**Plasma amino acids in refed rats: sleeve gastrectomy versus sham surgery**

Rats with vertical sleeve gastrectomy or a sham operation were fasted overnight and then given a 45% fat diet for two hours before plasma was drawn. Vertical sleeve gastrectomy shrinks the stomach to a narrow tube and speeds nutrient passage into the intestine. Free amino acids were measured by targeted GC-MS.

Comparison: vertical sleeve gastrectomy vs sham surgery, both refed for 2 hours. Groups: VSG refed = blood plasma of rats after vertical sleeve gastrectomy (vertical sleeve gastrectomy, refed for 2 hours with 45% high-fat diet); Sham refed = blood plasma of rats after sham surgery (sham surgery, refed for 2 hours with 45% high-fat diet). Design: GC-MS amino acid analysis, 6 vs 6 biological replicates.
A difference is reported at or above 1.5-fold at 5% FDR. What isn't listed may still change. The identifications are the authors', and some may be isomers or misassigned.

Of 20 compounds tested, 5 were higher and 1 lower in “VSG refed” than in “Sham refed”.

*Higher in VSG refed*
molecule	factor	replicates agreeing	q
Glutamic acid	2.1-fold	6/6	0.02
Serine	1.9-fold	6/6	0.003
Hydroxyproline	1.8-fold	6/6	0.02
Glycine	1.6-fold	6/6	0.02
Ornithine	1.5-fold	6/6	0.02

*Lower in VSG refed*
compound	factor	replicates agreeing	q
Methionine	1.7-fold	6/6	0.02

After refeeding, glutamate, serine, glycine and ornithine are higher in operated rats, and so is collagen-derived hydroxyproline. Methionine is lower. Because the operated rats probably ate less in the two-hour window, differences in food intake may contribute alongside the surgery itself.